N-ethylmaleimide-sensitive factor attachment protein, beta a (napba), Danio rerio

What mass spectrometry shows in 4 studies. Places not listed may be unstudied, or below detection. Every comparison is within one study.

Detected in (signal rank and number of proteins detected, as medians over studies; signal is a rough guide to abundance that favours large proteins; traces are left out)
tectum and habenula; no. 130 of 720 (1 study)
eye; no. 300 of 2700 (1 study)
telencephalon; no. 200 of 700 (1 study)
larva; no. 660 of 6000 (1 study)
medulla oblongata; no. 330 of 580 (1 study)
larval trunk; no. 2900 of 5700 (1 study)

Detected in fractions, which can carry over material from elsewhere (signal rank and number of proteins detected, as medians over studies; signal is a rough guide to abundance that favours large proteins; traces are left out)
retina photoreceptors, outer segments; no. 160 of 1000 (1 study)